Sparus aurata A0A671USN8 (Ig-like domain-containing protein)

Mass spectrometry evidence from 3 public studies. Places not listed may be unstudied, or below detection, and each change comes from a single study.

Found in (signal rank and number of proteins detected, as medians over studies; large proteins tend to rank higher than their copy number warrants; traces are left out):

  skin mucus  #230 of 3000 (1 study)
  liver  #490 of 1600 (1 study)

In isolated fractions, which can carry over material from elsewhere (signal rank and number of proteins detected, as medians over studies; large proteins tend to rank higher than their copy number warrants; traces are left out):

  blood plasma, depleted of abundant proteins  #46 of 210 (1 study)
  blood plasma, depleted of abundant proteins (Sparus aurata with Sparicotyle chrysophrii)  #48 of 210 (1 study)